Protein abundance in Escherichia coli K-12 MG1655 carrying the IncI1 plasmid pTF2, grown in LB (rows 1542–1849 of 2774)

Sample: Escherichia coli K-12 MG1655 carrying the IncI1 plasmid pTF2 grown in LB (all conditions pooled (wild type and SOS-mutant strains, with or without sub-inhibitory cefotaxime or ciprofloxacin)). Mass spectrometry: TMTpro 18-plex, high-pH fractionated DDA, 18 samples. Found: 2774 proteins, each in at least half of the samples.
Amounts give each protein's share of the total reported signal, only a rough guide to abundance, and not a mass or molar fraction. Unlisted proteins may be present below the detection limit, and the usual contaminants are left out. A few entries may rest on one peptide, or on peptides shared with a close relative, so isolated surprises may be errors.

exodeoxyribonuclease V subunit RecB (recB): 110 ppm; endolytic murein transglycosylase (mltG): 110 ppm; stress-induced protein (yodD): 110 ppm; transcription antiterminator RfaH (rfaH): 110 ppm; sulfur transfer protein TusA (tusA): 110 ppm; putative hydrolase YcjY (ycjY): 110 ppm; DNA-binding transcriptional repressor PaaX (paaX): 110 ppm; DNA-binding transcriptional repressor Zur (zur): 110 ppm; 3' -> 5' ssDNA/RNA exonuclease TatD (tatD): 110 ppm; L-arginine ABC transporter ATP binding subunit (artP): 110 ppm; acyl-CoA thioesterase II (tesB): 110 ppm; hexuronate transporter (exuT): 110 ppm; DUF484 domain-containing protein YigA (yigA): 110 ppm; disulfide bond oxidoreductase YfcG (yfcG): 110 ppm; lipoprotein release complex - inner membrane subunit (lolC): 110 ppm; putative phosphatase (ytjC): 110 ppm; DNA-binding transcriptional repressor XynR (xynR): 110 ppm; serine endoprotease (degS): 110 ppm; DUF1414 domain-containing protein YejL (yejL): 110 ppm; putative c-di-GMP phosphodiesterase PdeA (pdeA): 110 ppm; DNA-binding transcriptional repressor MraZ (mraZ): 110 ppm; PF03966 family protein YcaR (ycaR): 110 ppm; ribonuclease T (rnt): 110 ppm; signal transduction protein PmrD (pmrD): 110 ppm; cystine ABC transporter ATP binding subunit (tcyN): 110 ppm; sulfite reductase, flavoprotein subunit (cysJ): 110 ppm.
diadenosine tetraphosphatase (apaH): 110 ppm; putative c-di-GMP phosphodiesterase PdeI (pdeI): 110 ppm; ribosome modulation factor (rmf): 110 ppm; intermembrane phospholipid transport system, integral membrane subunit MlaE (mlaE): 110 ppm; fructose-1-phosphate phosphatase YqaB (yqaB): 110 ppm; adenine DNA glycosylase (mutY): 110 ppm; TDP-N-acetylfucosamine:lipid II N-acetylfucosaminyltransferase (wecF): 110 ppm; putative DNA-binding transcriptional regulator YiaG (yiaG): 110 ppm; 2-dehydropantoate 2-reductase (panE): 110 ppm; PF03932 family protein CutC (cutC): 110 ppm; acylphosphatase (yccX): 110 ppm; putative reductase YffB (yffB): 110 ppm; L-rhamnonate dehydratase (rhmD): 110 ppm; putative dienelactone hydrolase (ysgA): 110 ppm; DNA-binding transcriptional repressor AscG (ascG): 110 ppm; plasmid IncI1-type surface exclusion protein ExcA (excA): 110 ppm; DNA-binding transcriptional repressor UxuR (uxuR): 110 ppm; intermembrane phospholipid transport system, substrate binding protein MlaD (mlaD): 110 ppm; C4-dicarboxylate transporter DcuA (dcuA): 110 ppm; glutathione/L-cysteine ABC exporter subunit CydD (cydD): 110 ppm; putative transporter YhjD (yhjD): 110 ppm; putative Zn(2(+))-dependent alcohol dehydrogenase YbdR (ybdR): 100 ppm; 2,3-diaminopropionate ammonia-lyase (ygeX): 100 ppm; long-chain-fatty-acid--CoA ligase (fadD): 100 ppm; ethanolamine ammonia-lyase subunit beta (eutC): 100 ppm; primosomal protein DnaT (dnaT): 100 ppm.
protein S-nitrosylase (hcp): 100 ppm; glutathione transferase-like protein YibF (yibF): 100 ppm; DNA polymerase II (polB): 100 ppm; DNA-binding transcriptional dual regulator GalR (galR): 100 ppm; nitrate reductase Z subunit beta (narY): 100 ppm; DNA-binding transcriptional activator ZraR (zraR): 100 ppm; putative inner membrane protein (ylaC): 100 ppm; tRNA(Ile)-lysidine synthetase (tilS): 100 ppm; deoxyribodipyrimidine photolyase (phr): 100 ppm; nicotinate phosphoribosyltransferase (pncB): 100 ppm; cystine ABC transporter membrane subunit (tcyL): 100 ppm; anhydro-N-acetylmuramic acid kinase (anmK): 100 ppm; Zn(2(+)):H(+) symporter (zntB): 100 ppm; DUF162 domain-containing lactate utilization protein YkgG (ykgG): 100 ppm; macrodomain Ter protein (matP): 100 ppm; Holliday junction branch migration complex subunit RuvA (ruvA): 100 ppm; DUF1428 domain-containing protein YbaA (ybaA): 100 ppm; 50S ribosomal subunit protein L34 (rpmH): 100 ppm; DUF1440 domain-containing inner membrane protein YagU (yagU): 100 ppm; acid-inducible putative outer membrane protein YdiY (ydiY): 100 ppm; tRNA 2-selenouridine synthase (selU): 100 ppm; DNA damage-inducible protein YebG (yebG): 100 ppm; dephospho-CoA kinase (coaE): 100 ppm; lipopolysaccharide core biosynthesis protein WaaS (waaS): 100 ppm; oligopeptidase B (ptrB): 100 ppm; 3-ketoacyl-CoA thiolase (fadA): 100 ppm.
DUF177 domain-containing protein YceD (yceD): 100 ppm; D-xylonate dehydratase (yagF): 100 ppm; intermembrane phospholipid transport system protein MlaB (mlaB): 99 ppm; lipopolysaccharide core heptose (II) kinase (waaY): 98 ppm; phenylacetaldehyde dehydrogenase (feaB): 98 ppm; threonine deaminase (ilvA): 98 ppm; putative structural protein, ethanolamine utilization microcompartment (eutL): 98 ppm; DNA-binding transcriptional repressor UidR (uidR): 98 ppm; N-acetylmuramoyl-L-alanine amidase B (amiB): 98 ppm; FAD:protein FMN transferase (ftp): 98 ppm; dihydroxyacetone kinase subunit L (dhaL): 98 ppm; DNA-binding transcriptional repressor CytR (cytR): 98 ppm; protein YibT (yibT): 98 ppm; cell division protein DedD (dedD): 97 ppm; ubiquinone biosynthesis accessory factor UbiJ (ubiJ): 97 ppm; PF06062 family protein YacL (yacL): 97 ppm; Na(+):H(+) antiporter NhaB (nhaB): 97 ppm; constitutive ornithine decarboxylase (speC): 97 ppm; DNA-binding transcriptional dual regulator AsnC (asnC): 97 ppm; DNA-binding transcriptional activator MhpR (mhpR): 97 ppm; PF02567 family protein YddE (yddE): 97 ppm; NADP(+)-dependent aldehyde reductase YbbO (ybbO): 96 ppm; DUF188 domain-containing protein YaiI (yaiI): 96 ppm; RNA pyrophosphohydrolase (rppH): 96 ppm; transcription elongation factor GreB (greB): 96 ppm; thiol:disulfide oxidoreductase CcmG (ccmG): 96 ppm.
16S rRNA m(2)G1516 methyltransferase (rsmJ): 96 ppm; putative epimerase YbjS (ybjS): 96 ppm; DotI/IcmL family type IV secretion protein (lcl[1593]): 95 ppm; HSP70 family protein YegD (yegD): 95 ppm; putative phosphate acyltransferase (plsX): 95 ppm; BOF family protein YdeI (ydeI): 95 ppm; putative c-di-GMP phosphodiesterase PdeN (pdeN): 95 ppm; DNA-binding transcriptional activator CusR (cusR): 95 ppm; ABC exporter ATP binding subunit YbhF (ybhF): 95 ppm; thiamine ABC transporter periplasmic binding protein (thiB): 95 ppm; DNA-binding transcriptional activator GlrR (glrR): 94 ppm; DNA replication terminus site-binding protein (tus): 94 ppm; IncI1-type conjugal transfer protein TrbB (trbB): 94 ppm; cell division protein ZapA (zapA): 94 ppm; RNase LS, toxin of the RnlAB toxin-antitoxin system (rnlA): 94 ppm; putative ADP-ribosylglycohydrolase YegU (yegU): 94 ppm; putative 2-keto-3-deoxy-D-gluconate dehydrogenase (kduD): 94 ppm; bacteriolytic entericidin B lipoprotein (ecnB): 94 ppm; modulator of Rho-dependent transcription termination (rof): 94 ppm; DNA-binding transcriptional repressor LacI (lacI): 93 ppm; fused putative xanthine/hypoxanthine oxidase: molybdopterin-binding subunit and Fe-S binding subunit (xdhD): 93 ppm; toxin YjjJ (yjjJ): 93 ppm; CDP-diacylglycerol--glycerol-3-phosphate 3-phosphatidyltransferase (pgsA): 93 ppm; DUF1090 domain-containing protein YqjC (yqjC): 93 ppm; putative oxidoreductase YceM (yceM): 92 ppm; DNA-binding transcriptional dual regulator GlcC (glcC): 92 ppm.
amidase activator (actS): 92 ppm; adenylate cyclase (cyaA): 92 ppm; bactoprenol glucosyl transferase (yfdH): 91 ppm; hypothetical protein (lcl[2283]): 91 ppm; cysteine sulfinate desulfinase (csdA): 91 ppm; D-malate/3-isopropylmalate dehydrogenase (decarboxylating) (dmlA): 91 ppm; N-acetyl-D-glucosamine kinase (nagK): 91 ppm; PF03695 family protein YgfB (ygfB): 91 ppm; DNA-binding transcriptional dual regulator BasR (basR): 91 ppm; 2-oxoglutaramate amidase (yafV): 90 ppm; DUF1456 domain-containing protein YehS (yehS): 90 ppm; protein YciI (yciI): 90 ppm; putative phosphoribulokinase (prkB): 90 ppm; o-succinylbenzoate--CoA ligase (menE): 90 ppm; DNA-binding transcriptional activator CadC (cadC): 89 ppm; anthranilate synthase subunit TrpD (trpD): 89 ppm; acyl-CoA thioesterase YciA (yciA): 89 ppm; putative N-acetyltransferase YjgM (yjgM): 89 ppm; rnd: 89 ppm; PF03733 family inner membrane protein YccF (yccF): 89 ppm; D-xylonate dehydratase (yjhG): 89 ppm; tryptophan:H(+) symporter Mtr (mtr): 89 ppm; putative transcriptional regulator BdcR (bdcR): 89 ppm; glucarate dehydratase-related protein (gudX): 89 ppm; miniconductance mechanosensitive channel YbdG (ybdG): 88 ppm; putative repressor protein YmfK (ymfK): 88 ppm.
inner membrane protein YegH (yegH): 88 ppm; N(6)-L-threonylcarbamoyladenine synthase, TsaE subunit (tsaE): 88 ppm; rna: 88 ppm; peptidoglycan DD-carboxypeptidase/peptidoglycan DD-endopeptidase (ampH): 88 ppm; putative aminohydrolase SsnA (ssnA): 88 ppm; putative metal-binding enzyme YecM (yecM): 88 ppm; putative TIM barrel domain-containing protein YihM (yihM): 87 ppm; L-threonylcarbamoyladenylate synthase (tsaC): 87 ppm; antitoxin/DNA-binding transcriptional repressor DinJ (dinJ): 87 ppm; DNA-binding transcriptional dual regulator PhoB (phoB): 87 ppm; ferric citrate ABC transporter periplasmic binding protein (fecB): 87 ppm; putative DNA-binding transcriptional regulator DctR (dctR): 87 ppm; hypothetical protein (lcl[1945]): 87 ppm; regulator of RpoS (rssB): 87 ppm; DNA-binding transcriptional activator AppY (appY): 87 ppm; antitoxin of the MqsRA toxin-antitoxin system/DNA-binding transcriptional repressor MqsA (mqsA): 86 ppm; DinI-like family protein (lcl[1946]): 86 ppm; DNA-binding transcriptional dual regulator BtsR (btsR): 86 ppm; DNA-binding transcriptional dual regulator Fis (fis): 86 ppm; type 1 fimbriae major subunit (fimA): 86 ppm; 23S rRNA pseudouridine(2457) synthase (rluE): 86 ppm; protein SseB (sseB): 86 ppm; putative D,D-dipeptide ABC transporter periplasmic binding protein (ddpA): 85 ppm; DUF1454 domain-containing protein YiiQ (yiiQ): 85 ppm; 23S rRNA pseudouridine(2604) and tRNA(Tyr) pseudouridine(35) synthase (rluF): 85 ppm; putative transporter YbaL (ybaL): 85 ppm.
putrescine ABC transporter periplasmic binding protein (potF): 85 ppm; nitrate:nitrite antiporter NarK (narK): 85 ppm; esterase YpfH (ypfH): 85 ppm; EF-P-lysine lysyltransferase (epmA): 85 ppm; H-NS- and StpA-binding protein (cnu): 85 ppm; DNA polymerase III subunit chi (holC): 85 ppm; cyclic pyranopterin monophosphate synthase (moaC): 85 ppm; accessory iron-sulfur cluster assembly protein IscX (iscX): 84 ppm; peptidoglycan glycosyltransferase FtsW (ftsW): 84 ppm; sulfur acceptor protein CsdE (csdE): 84 ppm; cold shock-like protein CspB (cspB): 84 ppm; coproporphyrinogen III oxidase (hemF): 84 ppm; diaminopimelate epimerase (dapF): 84 ppm; 5-keto-D-gluconate 5-reductase (idnO): 84 ppm; N-acetyl-D-galactosamine specific PTS enzyme IIB component (agaV): 83 ppm; DNA replication inhibitor CspD (cspD): 83 ppm; diaminopimelate decarboxylase (lysA): 83 ppm; DNA-binding transcriptional dual regulator GalS (galS): 83 ppm; 3-deoxy-D-manno-octulosonate 8-phosphate phosphatase KdsC (kdsC): 83 ppm; diguanylate cyclase DgcP (dgcP): 83 ppm; hydroxypyruvate isomerase (hyi): 83 ppm; IS5 family transposase and trans-activator (insH6): 83 ppm; DNA-binding transcriptional repressor EbgR (ebgR): 83 ppm; c-di-GMP phosphodiesterase PdeB (pdeB): 82 ppm; UDP-D-galactose:(glucosyl)lipopolysaccharide-1,6-D-galactosyltransferase (waaB): 82 ppm; aldehyde dehydrogenase (astD): 82 ppm.
DNA adenine methyltransferase (dam): 82 ppm; UDP-D-glucose:(glucosyl)LPS alpha-1,3-glucosyltransferase (waaO): 82 ppm; lipopolysaccharide transport system protein LptC (lptC): 82 ppm; glutamate-putrescine ligase (puuA): 82 ppm; DotA/TraY family protein (lcl[1635]): 82 ppm; DNA-binding transcriptional dual regulator BolA (bolA): 82 ppm; DNA-binding transcriptional repressor PlaR (plaR): 81 ppm; DNA-binding transcriptional repressor RspR (rspR): 81 ppm; Mlc titration factor (mtfA): 81 ppm; 3-ketoacyl-CoA thiolase FadI (fadI): 81 ppm; isoaspartyl dipeptidase proenzyme (iaaA): 81 ppm; iron-sulfur cluster insertion protein IscA (iscA): 81 ppm; uncharacterized protein YaeQ (yaeQ): 81 ppm; anti-adaptor protein IraP (iraP): 80 ppm; DUF218 domain-containing protein YdcF (ydcF): 80 ppm; endoribonuclease toxin MazF (mazF): 80 ppm; N(6)-L-threonylcarbamoyladenine synthase, TsaB subunit (tsaB): 80 ppm; putative DNA-binding transcriptional regulator YfeD (yfeD): 80 ppm; DedA family protein YghB (yghB): 80 ppm; DNA-binding transcriptional dual regulator MntR (mntR): 80 ppm; putrescine ABC exporter ATP binding protein SapF (sapF): 79 ppm; heme chaperone HemW (hemW): 79 ppm; small heat shock protein IbpA (ibpA): 79 ppm; DNA-binding transcriptional repressor AgaR (agaR): 79 ppm; putative diguanylate cyclase DgcE (dgcE): 79 ppm; 16S rRNA m(5)C1407 methyltransferase (rsmF): 79 ppm.
lysogenization regulator (hflD): 79 ppm; DUF1889 domain-containing protein YoaC (yoaC): 79 ppm; protein histidine kinase NtrB (glnL): 79 ppm; sn-glycerol 3-phosphate ABC transporter ATP binding subunit (ugpC): 79 ppm; DNA-binding transcriptional dual regulator CecR (cecR): 79 ppm; tRNA (cytidine/uridine-2'-O)-ribose methyltransferase (trmL): 79 ppm; periplasmic protein CpxP (cpxP): 78 ppm; 2-succinyl-5-enolpyruvyl-6-hydroxy-3-cyclohexene-1-carboxylate synthase (menD): 78 ppm; 5-dehydro-4-deoxy-D-glucuronate isomerase (kduI): 78 ppm; putative serine protease YdgD (ydgD): 78 ppm; aminodeoxychorismate lyase (pabC): 78 ppm; sugar fermentation stimulation protein A (sfsA): 78 ppm; pyrimidine deoxynucleotide diphosphatase NudI (nudI): 77 ppm; putative acetyltransferase ElaA (elaA): 77 ppm; cobinamide/cobalamin adenosyltransferase (btuR): 77 ppm; DUF2526 domain-containing protein YdcY (ydcY): 77 ppm; glutathione ABC transporter ATP binding subunit GsiA (gsiA): 77 ppm; 5-amino-6-(5-phospho-D-ribitylamino)uracil phosphatase (yigB): 76 ppm; tRNA (Gm18) 2'-O-methyltransferase (trmH): 76 ppm; reduced thioredoxin 2 (trxC): 76 ppm; DUF1283 domain-containing protein YnfB (ynfB): 76 ppm; DNA-binding transcriptional repressor NikR (nikR): 76 ppm; putative flagella assembly protein (flk): 76 ppm; glutamate/aspartate ABC transporter ATP binding subunit (gltL): 76 ppm; Zn(2(+)) ABC transporter ATP binding subunit (znuC): 76 ppm; twin arginine protein translocation system - TatE protein (tatE): 76 ppm.
DNA-binding transcriptional activator FucR (fucR): 75 ppm; shikimate dehydrogenase (aroE): 75 ppm; diguanylate cyclase DgcJ (dgcJ): 75 ppm; quinolinate synthase (nadA): 75 ppm; tryptophan:H(+) symporter TnaB (tnaB): 75 ppm; nucleoside triphosphate pyrophosphatase YhdE (yhdE): 75 ppm; putative transferase YbhK (ybhK): 75 ppm; K(+) : H(+) antiporter KefC (kefC): 75 ppm; ribose ABC transporter membrane subunit (rbsC): 75 ppm; DNA-binding transcriptional repressor IclR (iclR): 75 ppm; universal stress protein C (uspC): 74 ppm; 16S rRNA m(2)G966 methyltransferase (rsmD): 74 ppm; D-gluconate kinase, thermostable (gntK): 74 ppm; adenine deaminase (adeD): 74 ppm; 3-isopropylmalate dehydratase subunit LeuC (leuC): 74 ppm; phosphatase NudJ (nudJ): 74 ppm; carboxylesterase (yjfP): 73 ppm; lipoprotein release complex - inner membrane subunit (lolE): 73 ppm; inhibitor of g-type lysozyme (pliG): 73 ppm; arsenate reductase (arsC): 73 ppm; truncated RNase PH (rph): 73 ppm; HNH nuclease family protein YajD (yajD): 73 ppm; DNA-binding transcriptional dual regulator DpiA (dpiA): 73 ppm; plasmid SOS inhibition protein A (lcl[2149]): 73 ppm; endonuclease III (nth): 73 ppm; D-galactonate dehydratase (dgoD): 73 ppm.
putative PTS enzyme IIA component YadI (yadI): 72 ppm; anthranilate synthase subunit TrpE (trpE): 72 ppm; DNA-binding transcriptional dual regulator DicA (dicA): 72 ppm; DNA-binding transcriptional activator NhaR (nhaR): 72 ppm; dipeptide ABC transporter membrane subunit DppC (dppC): 72 ppm; NADH:quinone oxidoreductase subunit H (nuoH): 72 ppm; putative metal-dependent hydrolase YjjV (yjjV): 72 ppm; DUF1480 domain-containing protein YebV (yebV): 72 ppm; DNA-binding transcriptional regulator DgoR (dgoR): 72 ppm; DNA-binding transcriptional activator DcuR (dcuR): 72 ppm; lipoprotein YnbE (ynbE): 72 ppm; 5-(carboxyamino)imidazole ribonucleotide synthase (purK): 71 ppm; Sel1 repeat-containing protein YjcO (yjcO): 71 ppm; lysine 2,3-aminomutase (epmB): 71 ppm; DNA-binding transcriptional repressor PuuR (puuR): 71 ppm; DNA endonuclease SmrA (smrA): 71 ppm; putative transporter YeeA (yeeA): 71 ppm; PF13985 family protein YbgS (ybgS): 71 ppm; broad specificity 5'(3')-nucleotidase and polyphosphatase (umpG): 71 ppm; 5-oxoprolinase component A (pxpA): 71 ppm; O-antigen ligase (waaL): 70 ppm; phosphoethanolamine transferase EptB (eptB): 70 ppm.